peptidyl-prolyl cis-trans isomerase (TGGT1_283850), Toxoplasma gondii [S7UMS7]

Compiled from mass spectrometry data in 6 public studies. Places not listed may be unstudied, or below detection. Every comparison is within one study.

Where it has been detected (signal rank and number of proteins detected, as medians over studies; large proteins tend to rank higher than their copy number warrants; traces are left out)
* tachyzoites | #270 of 4400 (3 studies, 77 to 330)
* cultured cells | #300 of 2600 (1 study)

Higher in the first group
* cultured human cells | Toxoplasma gondii infection vs uninfected | quantified only in infected (n=6)

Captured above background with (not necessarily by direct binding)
* streptavidin pull-downs of biotinylated proteins from Toxoplasma gondii RH tachyzoites | TgTEP-TurboID vs wild type, 30 min biotin | quantified only in TgTEP-TurboID 30 min (n=3)